# GFA2, Chaperone protein dnaJ GFA2, mitochondrial in Arabidopsis thaliana

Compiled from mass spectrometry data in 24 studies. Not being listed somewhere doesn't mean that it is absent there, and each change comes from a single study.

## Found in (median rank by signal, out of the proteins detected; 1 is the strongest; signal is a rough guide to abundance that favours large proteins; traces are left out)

- mature pollen | no. 1100 of 3700 (1 study)
- embryo | no. 1000 of 1900 (1 study)
- cultured cells | no. 1600 of 3500 (3 studies, 780 to 2900)
- cell suspension culture | no. 1900 of 4800 (1 study)
- root | no. 2200 of 4800 (3 studies, 2000 to 4800)
- leaf | no. 2100 of 3100 (2 studies, 2000 to 2100)
- whole plant | no. 3100 of 6500 (3 studies, 2400 to 4300)
- seedling | no. 2800 of 5000 (6 studies, 2200 to 3500)
- shoot | no. 2900 of 5200 (2 studies, 1900 to 3800)
- seed | no. 4200 of 7800 (1 study)

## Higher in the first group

- ciaf1-1 mutant vs wild type Col-0 — leaves of mature rosette of Arabidopsis thaliana — 1.6x (n=2)
- 72 h white light vs 0 h (etiolated) — whole seedlings of Arabidopsis thaliana Col-0 grown 3 days in the dark — 1.9x (n=3)
- 96 h white light vs 0 h (etiolated) — whole seedlings of Arabidopsis thaliana Col-0 grown 3 days in the dark — 2.5x (n=3)
- lon1-1 mutant vs wild type Col-0 — 8-day-old dark-grown seedlings of Arabidopsis thaliana — 2.5x (n=3)

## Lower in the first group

- Cvi-0 vs Col-0, imbibed seeds, monosomal fraction — seeds of Arabidopsis thaliana accession Cvi-0 vs seeds of Arabidopsis thaliana accession Col-0 — 11x (n=3)

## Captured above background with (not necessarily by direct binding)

- mtIF3-HA pull-down vs wild-type control pull-down — anti-HA pull-downs from mitochondria purified from Arabidopsis thaliana — 4.8x (n=2)